## Metabolites in culture supernatant of Streptomyces sp. BK674 from Populus grown in R2A

This Streptomyces strain, one of many bacteria isolated from Populus trees, was grown in R2A broth, a dilute medium of yeast extract, peptone, casamino acids and simple sugars. The supernatant was dried, extracted in 50% methanol and run on reversed-phase LC-MS/MS in positive mode. Compounds were assigned by library matching of fragmentation spectra.

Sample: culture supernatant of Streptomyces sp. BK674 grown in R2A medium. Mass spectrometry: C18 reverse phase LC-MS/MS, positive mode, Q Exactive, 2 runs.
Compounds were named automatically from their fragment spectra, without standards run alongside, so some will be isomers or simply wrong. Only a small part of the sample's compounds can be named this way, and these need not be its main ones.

metabolite	runs seen in
Deferoxamine	2/2
Deferrioxamine E	2/2
Dehydroxynocardamine	2/2
Cyclo(Trp-Pro)	1/2

The named compounds are dominated by the desferrioxamine siderophores: deferoxamine, desferrioxamine E and dehydroxynocardamine. These iron chelators are secreted by nearly all streptomycetes. Cyclo(Trp-Pro) is a tryptophan-containing diketopiperazine that bacteria produce, but it can also arise from peptone.